== Bile acid composition of wild-type mouse liver after eight weeks on a high diet ==

Livers came from wild-type control mice in a study of liver-specific deletion of BAF60a (SMARCD1), a subunit of the SWI/SNF chromatin-remodelling complex that helps control hepatic lipid and bile acid metabolism. Starting at twelve weeks of age, the mice were fed a diet described only as 'high', probably high-fat, for eight weeks. They were fasted for four hours before the livers were collected and snap-frozen. A targeted panel of free and conjugated bile acids was quantified.

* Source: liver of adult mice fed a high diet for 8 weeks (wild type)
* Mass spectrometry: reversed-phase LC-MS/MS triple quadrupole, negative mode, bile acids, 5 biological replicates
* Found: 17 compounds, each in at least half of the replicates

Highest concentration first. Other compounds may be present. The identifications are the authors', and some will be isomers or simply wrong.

* Taurocholic acid
* Tauroursodeoxycholic acid or Taurohyodeoxycholic acid
* beta-Muricholic acid
* Cholic acid
* Hyodeoxycholic acid
* Taurodeoxycholic acid
* Taurochenodeoxycholic acid
* Lithocholic acid
* Chenodeoxycholic acid
* Deoxycholic acid
* alpha-Muricholic acid
* Glycochenodeoxycholic acid
* Glycocholic acid
* Taurolithocholic acid
* Hyocholic acid
* Glycohyodeoxycholic acid or Glycoursodeoxycholic acid
* Glycodeoxycholic acid

Taurine conjugates, led by taurocholic acid, make up most of the measured pool, while glycine conjugates are minor. This matches the mouse's strong preference for conjugating bile acids with taurine. Beta- and alpha-muricholic acids are rodent-specific bile acids made from chenodeoxycholic acid, so their presence is expected in mouse liver.